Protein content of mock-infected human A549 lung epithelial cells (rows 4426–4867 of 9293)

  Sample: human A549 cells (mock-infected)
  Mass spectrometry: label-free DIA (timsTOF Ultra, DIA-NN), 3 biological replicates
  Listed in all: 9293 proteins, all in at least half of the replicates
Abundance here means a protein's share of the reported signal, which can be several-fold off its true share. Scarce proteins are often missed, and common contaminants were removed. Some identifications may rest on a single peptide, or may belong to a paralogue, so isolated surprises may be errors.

rank	gene	description	amount (ppm)
4426	HPS3	BLOC-2 complex member HPS3	24
4427	TENT4B	Terminal nucleotidyltransferase 4B	24
4428	RMND1	Required for meiotic nuclear division protein 1 homolog	24
4429	JAK1	Tyrosine-protein kinase JAK1	24
4430	UBL7	Ubiquitin-like protein 7	24
4431	SSNA1	Microtubule nucleation factor SSNA1	24
4432	GUSB	Beta-glucuronidase	24
4433	NSD3	Histone-lysine N-methyltransferase NSD3	24
4434	CAMK2G	Calcium/calmodulin-dependent protein kinase type II subunit gamma	24
4435	KIAA1143	Uncharacterized protein KIAA1143	24
4436	RPP40	Ribonuclease P protein subunit p40	24
4437	IREB2	Iron-responsive element-binding protein 2	24
4438	B4GALT1	Beta-1,4-galactosyltransferase 1	24
4439	DUS2	tRNA-dihydrouridine(20) synthase [NAD(P)+]-like	24
4440	ARHGEF40	Rho guanine nucleotide exchange factor 40	24
4441	NFYC	Nuclear transcription factor Y subunit gamma	24
4442	POLR1F	DNA-directed RNA polymerase I subunit RPA43	24
4443	RICTOR	Rapamycin-insensitive companion of mTOR	24
4444	BCL11B	B-cell lymphoma/leukemia 11B	24
4445	ITCH	E3 ubiquitin-protein ligase Itchy homolog	24
4446	FAM204A	Protein FAM204A	24
4447	P3H4	Endoplasmic reticulum protein SC65	24
4448	KMT2A	Histone-lysine N-methyltransferase 2A	24
4449	CROT	Peroxisomal carnitine O-octanoyltransferase	24
4450	PMS2P11	Putative postmeiotic segregation increased 2-like protein 11	24
4451	TBC1D31	TBC1 domain family member 31	24
4452	EIF4E2	Eukaryotic translation initiation factor 4E type 2	24
4453	PDP1	[Pyruvate dehydrogenase [acetyl-transferring]]-phosphatase 1, mitochondrial	24
4454	YEATS4	YEATS domain-containing protein 4	24
4455	CFAP298	Cilia- and flagella-associated protein 298	24
4456	RNF170	E3 ubiquitin-protein ligase RNF170	24
4457	TOR1B	Torsin-1B	24
4458	SMARCAD1	SWI/SNF-related matrix-associated actin-dependent regulator of chromatin subfamily A containing DEAD/H box 1	24
4459	IFIT1	Antiviral innate immune response effector IFIT1	24
4460	PPP1R18	Phostensin	24
4461	MGA	MAX gene-associated protein	24
4462	ABCB8	Mitochondrial potassium channel ATP-binding subunit	24
4463	TSEN34	tRNA-splicing endonuclease subunit Sen34	24
4464	RETREG3	Reticulophagy regulator 3	24
4465	IFIT3	Interferon-induced protein with tetratricopeptide repeats 3	24
4466	WRNIP1	ATPase WRNIP1	24
4467	CWC27	Spliceosome-associated protein CWC27 homolog	24
4468	CMIP	C-Maf-inducing protein	24
4469	CUX1	Homeobox protein cut-like 1	24
4470	SSH1	Protein phosphatase Slingshot homolog 1	24
4471	RIGI	Antiviral innate immune response receptor RIG-I	24
4472	IDS	Iduronate 2-sulfatase	24
4473	ATG16L1	Autophagy-related protein 16-1	24
4474	TLK2	Serine/threonine-protein kinase tousled-like 2	24
4475	METTL14	N(6)-adenosine-methyltransferase non-catalytic subunit METTL14	24
4476	TRMT13	tRNA:m(4)X modification enzyme TRM13 homolog	24
4477	XRCC4	DNA repair protein XRCC4	24
4478	FIG4	Polyphosphoinositide phosphatase	24
4479	SPDL1	Protein Spindly	24
4480	ALDH1A3	Retinaldehyde dehydrogenase 3	24
4481	SLC22A3	Solute carrier family 22 member 3	24
4482	HIRIP3	HIRA-interacting protein 3	24
4483	ASCC2	Activating signal cointegrator 1 complex subunit 2	24
4484	TASOR	Protein TASOR	24
4485	CP	Ceruloplasmin	24
4486	CHD2	Chromodomain-helicase-DNA-binding protein 2	24
4487	QSER1	Glutamine and serine-rich protein 1	24
4488	OCLN	Occludin	24
4489	MT-CYB	Cytochrome b	24
4490	BAP1	Ubiquitin carboxyl-terminal hydrolase BAP1	24
4491	VPS13A	Intermembrane lipid transfer protein VPS13A	24
4492	NAA16	N-alpha-acetyltransferase 16, NatA auxiliary subunit	24
4493	PPT1	Palmitoyl-protein thioesterase 1	24
4494	MPHOSPH6	M-phase phosphoprotein 6	24
4495	ZNF106	Zinc finger protein 106	24
4496	ACAD8	Isobutyryl-CoA dehydrogenase, mitochondrial	24
4497	DCAF1	DDB1- and CUL4-associated factor 1	24
4498	EPHB2	Ephrin type-B receptor 2	24
4499	HECTD4	Probable E3 ubiquitin-protein ligase HECTD4	24
4500	COG1	Conserved oligomeric Golgi complex subunit 1	24
4501	SYT1	Synaptotagmin-1	24
4502	PRODH	Proline dehydrogenase 1, mitochondrial	24
4503	BABAM1	BRISC and BRCA1-A complex member 1	24
4504	TUBE1	Tubulin epsilon chain	24
4505	USP28	Ubiquitin carboxyl-terminal hydrolase 28	24
4506	CNTRL	Centriolin	24
4507	NEDD1	Protein NEDD1	24
4508	DCUN1D4	DCN1-like protein 4	24
4509	DPF2	Zinc finger protein ubi-d4	24
4510	PCF11	Pre-mRNA cleavage complex 2 protein Pcf11	24
4511	CTDNEP1	CTD nuclear envelope phosphatase 1	24
4512	ADGRG6	Adhesion G-protein coupled receptor G6	24
4513	RABGEF1	Rab5 GDP/GTP exchange factor	24
4514	CCDC85C	Coiled-coil domain-containing protein 85C	24
4515	VPS39	Vam6/Vps39-like protein	23
4516	ZNHIT2	Zinc finger HIT domain-containing protein 2	23
4517	TERF2	Telomeric repeat-binding factor 2	23
4518	AGPAT3	1-acyl-sn-glycerol-3-phosphate acyltransferase gamma	23
4519	HMG20A	High mobility group protein 20A	23
4520	ARIH2	E3 ubiquitin-protein ligase ARIH2	23
4521	MTHFSD	Methenyltetrahydrofolate synthase domain-containing protein	23
4522	CDK13	Cyclin-dependent kinase 13	23
4523	SPRYD7	SPRY domain-containing protein 7	23
4524	MAX	Protein max	23
4525	TNS4	Tensin-4	23
4526	NHS	Actin remodeling regulator NHS	23
4527	NRP2	Neuropilin-2	23
4528	ECE1	Endothelin-converting enzyme 1	23
4529	SPATA20	Spermatogenesis-associated protein 20	23
4530	ACSM3	Acyl-coenzyme A synthetase ACSM3, mitochondrial	23
4531	TMEM230	Transmembrane protein 230	23
4532	GPAT4	Glycerol-3-phosphate acyltransferase 4	23
4533	ZNF618	Zinc finger protein 618	23
4534	DENND5B	DENN domain-containing protein 5B	23
4535	HELB	DNA helicase B	23
4536	COG8	Conserved oligomeric Golgi complex subunit 8	23
4537	RBL2	Retinoblastoma-like protein 2	23
4538	UTP25	U3 small nucleolar RNA-associated protein 25 homolog	23
4539	PCBD2	Pterin-4-alpha-carbinolamine dehydratase 2	23
4540	NUMBL	Numb-like protein	23
4541	TMEM30A	Cell cycle control protein 50A	23
4542	BCS1L	Mitochondrial chaperone BCS1	23
4543	ZNF114	Zinc finger protein 114	23
4544	SRGAP2	SLIT-ROBO Rho GTPase-activating protein 2	23
4545	A1CF	APOBEC1 complementation factor	23
4546	ACOX3	Peroxisomal acyl-coenzyme A oxidase 3	23
4547	GBP1	Guanylate-binding protein 1	23
4548	RGPD5	RANBP2-like and GRIP domain-containing protein 5/6	23
4549	ARHGEF11	Rho guanine nucleotide exchange factor 11	23
4550	SCLY	Selenocysteine lyase	23
4551	TXLNG	Gamma-taxilin	23
4552	RPS19BP1	Active regulator of SIRT1	23
4553	INTS10	Integrator complex subunit 10	23
4554	HEATR5A	HEAT repeat-containing protein 5A	23
4555	SPNS1	Protein spinster homolog 1	23
4556	SUOX	Sulfite oxidase, mitochondrial	23
4557	DNAJC21	DnaJ homolog subfamily C member 21	23
4558	APLP1	Amyloid beta precursor like protein 1	23
4559	QPCTL	Glutaminyl-peptide cyclotransferase-like protein	23
4560	NPM3	Nucleoplasmin-3	23
4561	TYW1	S-adenosyl-L-methionine-dependent tRNA 4-demethylwyosine synthase TYW1	23
4562	SH3BP4	SH3 domain-binding protein 4	23
4563	RGS18	Regulator of G-protein signaling 18	23
4564	ARMC9	LisH domain-containing protein ARMC9	23
4565	EAPP	E2F-associated phosphoprotein	23
4566	PRC1	Protein regulator of cytokinesis 1	23
4567	GUK1	Guanylate kinase	23
4568	CARNMT1	Carnosine N-methyltransferase	23
4569	NCS1	Neuronal calcium sensor 1	23
4570	PGK2	Phosphoglycerate kinase 2	23
4571	MGRN1	E3 ubiquitin-protein ligase MGRN1	23
4572	STRN4	Striatin-4	23
4573	SNRNP27	U4/U6.U5 small nuclear ribonucleoprotein 27 kDa protein	23
4574	TUBGCP3	Gamma-tubulin complex component 3	23
4575	NGLY1	Peptide-N(4)-(N-acetyl-beta-glucosaminyl)asparagine amidase	23
4576	GFER	FAD-linked sulfhydryl oxidase ALR	23
4577	AFAP1L2	Actin filament-associated protein 1-like 2	23
4578	WDFY2	WD repeat and FYVE domain-containing protein 2	23
4579	KCNAB2	Voltage-gated potassium channel subunit beta-2	23
4580	SMURF2	E3 ubiquitin-protein ligase SMURF2	23
4581	LRRC41	Leucine-rich repeat-containing protein 41	23
4582	RFC1	Replication factor C subunit 1	23
4583	PIGS	GPI-anchor transamidase component PIGS	23
4584	L3HYPDH	Trans-3-hydroxy-L-proline dehydratase	23
4585	ANGEL2	Protein angel homolog 2	23
4586	AREL1	Apoptosis-resistant E3 ubiquitin protein ligase 1	23
4587	PQBP1	Polyglutamine-binding protein 1	23
4588	WDR37	WD repeat-containing protein 37	23
4589	KIF23	Kinesin-like protein KIF23	23
4590	MARS2	Methionine--tRNA ligase, mitochondrial	23
4591	VAMP8	Vesicle-associated membrane protein 8	23
4592	MED22	Mediator of RNA polymerase II transcription subunit 22	23
4593	ACSS1	Acetyl-coenzyme A synthetase 2-like, mitochondrial	23
4594	MSRB2	Methionine-R-sulfoxide reductase B2, mitochondrial	23
4595	GOLM2	Protein GOLM2	23
4596	CDK4	Cyclin-dependent kinase 4	23
4597	CDKAL1	Threonylcarbamoyladenosine tRNA methylthiotransferase	23
4598	PNKD	Probable thioesterase PNKD	23
4599	SEC14L4	SEC14-like protein 4	23
4600	LGALSL	Galectin-related protein	23
4601	SCAF1	Splicing factor, arginine/serine-rich 19	23
4602	FRG1	Protein FRG1	23
4603	STX17	Syntaxin-17	23
4604	FITM2	Acyl-coenzyme A diphosphatase FITM2	23
4605	ANKMY2	Ankyrin repeat and MYND domain-containing protein 2	23
4606	RP2	Protein XRP2	23
4607	CD276	CD276 antigen	23
4608	NEMP1	Nuclear envelope integral membrane protein 1	23
4609	PRKAR2B	cAMP-dependent protein kinase type II-beta regulatory subunit	23
4610	PARD6B	Partitioning defective 6 homolog beta	23
4611	STAMBPL1	AMSH-like protease	23
4612	CLU	Clusterin	23
4613	TGFBI	Transforming growth factor-beta-induced protein ig-h3	23
4614	ELP5	Elongator complex protein 5	23
4615	PARP12	Protein mono-ADP-ribosyltransferase PARP12	23
4616	MID1IP1	Mid1-interacting protein 1	23
4617	VPS37A	Vacuolar protein sorting-associated protein 37A	23
4618	SRFBP1	Serum response factor-binding protein 1	23
4619	RGS10	Regulator of G-protein signaling 10	23
4620	SLC25A20	Mitochondrial carnitine/acylcarnitine carrier protein	23
4621	ARRB2	Beta-arrestin-2	23
4622	ETNK1	Ethanolamine kinase 1	23
4623	CEP250	Centrosome-associated protein CEP250	23
4624	SOS1	Son of sevenless homolog 1	23
4625	INPP1	Inositol polyphosphate 1-phosphatase	23
4626	UXT	Protein UXT	22
4627	BRD2	Bromodomain-containing protein 2	22
4628	SULT2B1	Sulfotransferase 2B1	22
4629	FAM177A1	Protein FAM177A1	22
4630	PTPN9	Tyrosine-protein phosphatase non-receptor type 9	22
4631	CC2D1A	Coiled-coil and C2 domain-containing protein 1A	22
4632	CASC3	Protein CASC3	22
4633	STXBP4	Syntaxin-binding protein 4	22
4634	VWA1	von Willebrand factor A domain-containing protein 1	22
4635	HMCES	Abasic site processing protein HMCES	22
4636	TUT7	Terminal uridylyltransferase 7	22
4637	VPS33A	Vacuolar protein sorting-associated protein 33A	22
4638	C3	Complement C3	22
4639	UAP1L1	UDP-N-acetylhexosamine pyrophosphorylase-like protein 1	22
4640	HAUS7	HAUS augmin-like complex subunit 7	22
4641	SLC38A2	Sodium-coupled neutral amino acid symporter 2	22
4642	EEFSEC	Selenocysteine-specific elongation factor	22
4643	MCFD2	Multiple coagulation factor deficiency protein 2	22
4644	FUNDC2	FUN14 domain-containing protein 2	22
4645	RUSF1	RUS family member 1	22
4646	TRUB2	Pseudouridylate synthase TRUB2, mitochondrial	22
4647	SMIM20	Small integral membrane protein 20	22
4648	INTS11	Integrator complex subunit 11	22
4649	PPM1F	Protein phosphatase 1F	22
4650	RAB24	Ras-related protein Rab-24	22
4651	SVIP	Small VCP/p97-interacting protein	22
4652	CRYZL1	Quinone oxidoreductase-like protein 1	22
4653	ERCC4	DNA repair endonuclease XPF	22
4654	POLB	DNA polymerase beta	22
4655	ARHGEF26	Rho guanine nucleotide exchange factor 26	22
4656	HABP4	Intracellular hyaluronan-binding protein 4	22
4657	HK2	Hexokinase-2	22
4658	UBE2D2	Ubiquitin-conjugating enzyme E2 D2	22
4659	TBC1D1	TBC1 domain family member 1	22
4660	ITGB2	Integrin beta-2	22
4661	SMARCAL1	SWI/SNF-related matrix-associated actin-dependent regulator of chromatin subfamily A-like protein 1	22
4662	ZNF217	Zinc finger protein 217	22
4663	CDK8	Cyclin-dependent kinase 8	22
4664	CBL	E3 ubiquitin-protein ligase CBL	22
4665	TXNDC15	Thioredoxin domain-containing protein 15	22
4666	SNCG	Gamma-synuclein	22
4667	CDC40	Pre-mRNA-processing factor 17	22
4668	ATG101	Autophagy-related protein 101	22
4669	MCAT	Malonyl-CoA-acyl carrier protein transacylase, mitochondrial	22
4670	SMYD3	Histone-lysine N-methyltransferase SMYD3	22
4671	NUDT15	Nucleotide triphosphate diphosphatase NUDT15	22
4672	MED1	Mediator of RNA polymerase II transcription subunit 1	22
4673	GTPBP6	Putative GTP-binding protein 6	22
4674	DHPS	Deoxyhypusine synthase	22
4675	DEGS1	Sphingolipid delta(4)-desaturase DES1	22
4676	TELO2	Telomere length regulation protein TEL2 homolog	22
4677	TPBG	Trophoblast glycoprotein	22
4678	TBC1D10B	TBC1 domain family member 10B	22
4679	ZNF574	Zinc finger protein 574	22
4680	IER5	Immediate early response gene 5 protein	22
4681	ALAS1	5-aminolevulinate synthase, non-specific, mitochondrial	22
4682	AFG2B	ATPase family gene 2 protein homolog B	22
4683	TK2	Thymidine kinase 2, mitochondrial	22
4684	SLC29A1	Equilibrative nucleoside transporter 1	22
4685	MAP4K3	Mitogen-activated protein kinase kinase kinase kinase 3	22
4686	TIMM29	Mitochondrial import inner membrane translocase subunit Tim29	22
4687	BLTP3B	Bridge-like lipid transfer protein family member 3B	22
4688	D2HGDH	D-2-hydroxyglutarate dehydrogenase, mitochondrial	22
4689	ARHGEF2	Rho guanine nucleotide exchange factor 2	22
4690	H6PD	GDH/6PGL endoplasmic bifunctional protein	22
4691	TRIM4	E3 ubiquitin-protein ligase TRIM4	22
4692	KATNAL1	Katanin p60 ATPase-containing subunit A-like 1	22
4693	GNL3L	Guanine nucleotide-binding protein-like 3-like protein	22
4694	ANKRD28	Serine/threonine-protein phosphatase 6 regulatory ankyrin repeat subunit A	22
4695	CEP192	Centrosomal protein of 192 kDa	22
4696	PAAF1	Proteasomal ATPase-associated factor 1	22
4697	THAP12	52 kDa repressor of the inhibitor of the protein kinase	22
4698	PHF10	PHD finger protein 10	22
4699	E2F4	Transcription factor E2F4	22
4700	RNASE4	Ribonuclease 4	22
4701	PRKAB1	5'-AMP-activated protein kinase subunit beta-1	22
4702	PRKRIP1	PRKR-interacting protein 1	22
4703	ANKS6	Ankyrin repeat and SAM domain-containing protein 6	22
4704	ZDHHC13	Palmitoyltransferase ZDHHC13	22
4705	TSC22D3	TSC22 domain family protein 3	22
4706	GPAT3	Glycerol-3-phosphate acyltransferase 3	22
4707	CBX4	E3 SUMO-protein ligase CBX4	22
4708	OTP	Homeobox protein orthopedia	22
4709	PBX1	Pre-B-cell leukemia transcription factor 1	22
4710	CPSF4	Cleavage and polyadenylation specificity factor subunit 4	22
4711	TOP3B	DNA topoisomerase 3-beta-1	22
4712	SLX9	Ribosome biogenesis protein SLX9 homolog	22
4713	FOXRED1	FAD-dependent oxidoreductase domain-containing protein 1	22
4714	TGFB1	Transforming growth factor beta-1 proprotein	22
4715	THOC7	THO complex subunit 7	22
4716	ARMC8	Armadillo repeat-containing protein 8	22
4717	CAAP1	Caspase activity and apoptosis inhibitor 1	22
4718	SCAF8	SR-related and CTD-associated factor 8	22
4719	VPS11	Vacuolar protein sorting-associated protein 11 homolog	22
4720	TMEM184C	Transmembrane protein 184C	22
4721	STS	Steryl-sulfatase	22
4722	FAM234A	Protein FAM234A	22
4723	PCIF1	mRNA (2'-O-methyladenosine-N(6)-)-methyltransferase	22
4724	EP400	E1A-binding protein p400	22
4725	SETD1A	Histone-lysine N-methyltransferase SETD1A	22
4726	COA8	Cytochrome c oxidase assembly factor 8	22
4727	TJP2	Tight junction protein 2	22
4728	ACCS	1-aminocyclopropane-1-carboxylate synthase-like protein 1	22
4729	DLGAP5	Disks large-associated protein 5	22
4730	MORC3	MORC family CW-type zinc finger protein 3	21
4731	PMM1	Phosphomannomutase 1	21
4732	BIRC2	Baculoviral IAP repeat-containing protein 2	21
4733	TMEM65	Transmembrane protein 65	21
4734	XYLB	Xylulose kinase	21
4735	ANKEF1	Ankyrin repeat and EF-hand domain-containing protein 1	21
4736	ANKZF1	tRNA endonuclease ANKZF1	21
4737	ARID1B	AT-rich interactive domain-containing protein 1B	21
4738	AKAP10	A-kinase anchor protein 10, mitochondrial	21
4739	HYCC1	Hyccin	21
4740	ZHX2	Zinc fingers and homeoboxes protein 2	21
4741	ICMT	Protein-S-isoprenylcysteine O-methyltransferase	21
4742	HAX1	HCLS1-associated protein X-1	21
4743	NAA40	N-alpha-acetyltransferase 40	21
4744	SURF1	Surfeit locus protein 1	21
4745	CACUL1	CDK2-associated and cullin domain-containing protein 1	21
4746	RACGAP1	Rac GTPase-activating protein 1	21
4747	TTC4	Tetratricopeptide repeat protein 4	21
4748	NSMCE1	Non-structural maintenance of chromosomes element 1 homolog	21
4749	ORC5	Origin recognition complex subunit 5	21
4750	GJA1	Gap junction alpha-1 protein	21
4751	BCR	Breakpoint cluster region protein	21
4752	UQCC1	Ubiquinol-cytochrome c reductase complex assembly factor 1	21
4753	CAPN5	Calpain-5	21
4754	NEFL	Neurofilament light polypeptide	21
4755	TMEM63B	Mechanosensitive cation channel TMEM63B	21
4756	UHRF2	E3 ubiquitin-protein ligase UHRF2	21
4757	ZNRF2	E3 ubiquitin-protein ligase ZNRF2	21
4758	COX14	Cytochrome c oxidase assembly protein COX14	21
4759	PHKA2	Phosphorylase b kinase regulatory subunit alpha, liver isoform	21
4760	COMMD5	COMM domain-containing protein 5	21
4761	GRB14	Growth factor receptor-bound protein 14	21
4762	NBEAL1	Neurobeachin-like protein 1	21
4763	KIF4A	Chromosome-associated kinesin KIF4A	21
4764	EXOSC6	Exosome complex component MTR3	21
4765	PARG	Poly(ADP-ribose) glycohydrolase	21
4766	SPINDOC	Spindlin interactor and repressor of chromatin-binding protein	21
4767	N4BP1	NEDD4-binding protein 1	21
4768	CXADR	Coxsackievirus and adenovirus receptor	21
4769	FGD6	FYVE, RhoGEF and PH domain-containing protein 6	21
4770	RFK	Riboflavin kinase	21
4771	MLLT1	Protein ENL	21
4772	TSPYL5	Testis-specific Y-encoded-like protein 5	21
4773	SHANK2	SH3 and multiple ankyrin repeat domains protein 2	21
4774	ARHGEF16	Rho guanine nucleotide exchange factor 16	21
4775	TANC2	Protein TANC2	21
4776	FBXO7	F-box only protein 7	21
4777	ANK2	Ankyrin-2	21
4778	MITD1	MIT domain-containing protein 1	21
4779	DNAJC17	DnaJ homolog subfamily C member 17	21
4780	NAT14	Probable N-acetyltransferase 14	21
4781	BRMS1	Breast cancer metastasis-suppressor 1	21
4782	DIS3L2	DIS3-like exonuclease 2	21
4783	ZMYM2	Zinc finger MYM-type protein 2	21
4784	LRRC57	Leucine-rich repeat-containing protein 57	21
4785	GTF2H2/GTF2H2C	General transcription factor IIH subunit 2	21
4786	EPHB4	Ephrin type-B receptor 4	21
4787	TTK	Dual specificity protein kinase TTK	21
4788	OSBPL10	Oxysterol-binding protein-related protein 10	21
4789	UBE2T	Ubiquitin-conjugating enzyme E2 T	21
4790	ALPK2	Alpha-protein kinase 2	21
4791	NUDT16L1	Tudor-interacting repair regulator protein	21
4792	KIF16B	Kinesin-like protein KIF16B	21
4793	ADAM17	Disintegrin and metalloproteinase domain-containing protein 17	21
4794	PTCD1	Pentatricopeptide repeat-containing protein 1, mitochondrial	21
4795	CTCF	Transcriptional repressor CTCF	21
4796	CHUK	Inhibitor of nuclear factor kappa-B kinase subunit alpha	21
4797	GGACT	Gamma-glutamylaminecyclotransferase	21
4798	SEC61A2	Protein transport protein Sec61 subunit alpha isoform 2	21
4799	ZWILCH	Protein zwilch homolog	21
4800	COG2	Conserved oligomeric Golgi complex subunit 2	21
4801	PHLDB2	Pleckstrin homology-like domain family B member 2	21
4802	RWDD2A	RWD domain-containing protein 2A	21
4803	PTGR3	Prostaglandin reductase 3	21
4804	HDAC7	Histone deacetylase 7	21
4805	RHOF	Rho-related GTP-binding protein RhoF	21
4806	COQ6	Ubiquinone biosynthesis monooxygenase COQ6, mitochondrial	21
4807	TPRKB	EKC/KEOPS complex subunit TPRKB	21
4808	SYNJ2	Synaptojanin-2	21
4809	FXN	Frataxin, mitochondrial	21
4810	RAI1	Retinoic acid-induced protein 1	21
4811	CHD8	Chromodomain-helicase-DNA-binding protein 8	21
4812	CCNB1	G2/mitotic-specific cyclin-B1	21
4813	ORAI1	Calcium release-activated calcium channel protein 1	21
4814	NCOA2	Nuclear receptor coactivator 2	21
4815	TAP2	Antigen peptide transporter 2	21
4816	LZTFL1	Leucine zipper transcription factor-like protein 1	21
4817	PARP9	Protein mono-ADP-ribosyltransferase PARP9	21
4818	C1orf122	Uncharacterized protein C1orf122	21
4819	MED4	Mediator of RNA polymerase II transcription subunit 4	21
4820	PTPN21	Tyrosine-protein phosphatase non-receptor type 21	21
4821	SLC4A2	Anion exchange protein 2	21
4822	RNF25	E3 ubiquitin-protein ligase RNF25	21
4823	PIK3C2B	Phosphatidylinositol 4-phosphate 3-kinase C2 domain-containing subunit beta	21
4824	CCDC97	Coiled-coil domain-containing protein 97	21
4825	GPATCH8	G patch domain-containing protein 8	21
4826	DAG1	Dystroglycan 1	21
4827	ABRAXAS2	BRISC complex subunit Abraxas 2	21
4828	CNPY4	Protein canopy homolog 4	21
4829	B3GAT3	Galactosylgalactosylxylosylprotein 3-beta-glucuronosyltransferase 3	21
4830	NTRK3	NT-3 growth factor receptor	21
4831	SHFL	Shiftless antiviral inhibitor of ribosomal frameshifting protein	21
4832	PPP1R13L	RelA-associated inhibitor	21
4833	SRBD1	S1 RNA-binding domain-containing protein 1	21
4834	ZSWIM9	Uncharacterized protein ZSWIM9	21
4835	FLNC	Filamin-C	21
4836	CXorf38	Uncharacterized protein CXorf38	21
4837	USE1	Vesicle transport protein USE1	21
4838	FMNL1	Formin-like protein 1	21
4839	ENDOD1	Endonuclease domain-containing 1 protein	21
4840	GNG5	Guanine nucleotide-binding protein G(I)/G(S)/G(O) subunit gamma-5	21
4841	TSR3	18S rRNA aminocarboxypropyltransferase	21
4842	VIRMA	Protein virilizer homolog	21
4843	INTS8	Integrator complex subunit 8	21
4844	MTM1	Myotubularin	21
4845	ZNF185	Zinc finger protein 185	21
4846	CEBPZOS	Protein CEBPZOS	21
4847	WWTR1	WW domain-containing transcription regulator protein 1	21
4848	LIAT1	Protein LIAT1	21
4849	TRADD	Tumor necrosis factor receptor type 1-associated DEATH domain protein	20
4850	TRAPPC2L	Trafficking protein particle complex subunit 2-like protein	20
4851	PANK4	4'-phosphopantetheine phosphatase	20
4852	PPIP5K2	Inositol hexakisphosphate and diphosphoinositol-pentakisphosphate kinase 2	20
4853	POLR3F	DNA-directed RNA polymerase III subunit RPC6	20
4854	ARFRP1	ADP-ribosylation factor-related protein 1	20
4855	RCC1L	RCC1-like G exchanging factor-like protein	20
4856	HJURP	Holliday junction recognition protein	20
4857	KCT2	Keratinocyte-associated transmembrane protein 2	20
4858	TRIM26	Tripartite motif-containing protein 26	20
4859	CD82	CD82 antigen	20
4860	CHAF1B	Chromatin assembly factor 1 subunit B	20
4861	RPP14	Ribonuclease P protein subunit p14	20
4862	RPS6KA1	Ribosomal protein S6 kinase alpha-1	20
4863	ANAPC2	Anaphase-promoting complex subunit 2	20
4864	WIPI1	WD repeat domain phosphoinositide-interacting protein 1	20
4865	HAUS2	HAUS augmin-like complex subunit 2	20
4866	SNX8	Sorting nexin-8	20
4867	CUEDC2	CUE domain-containing protein 2	20